## TG 16:1_14:0_18:1

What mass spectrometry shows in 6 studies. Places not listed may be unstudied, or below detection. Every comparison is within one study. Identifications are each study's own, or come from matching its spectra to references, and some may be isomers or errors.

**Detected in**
- left ventricle (Homo sapiens) — 2 studies
- bone (Homo sapiens) — 1 study
- A375 cells (Homo sapiens) — 1 study
- MIA PaCa-2 cells (Homo sapiens) — 1 study
- liver (Mus musculus) — 1 study

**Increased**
- liver of chow-fed mice; hepatocyte-specific Fitm2 knockout vs floxed control: 2.1-fold (n=5)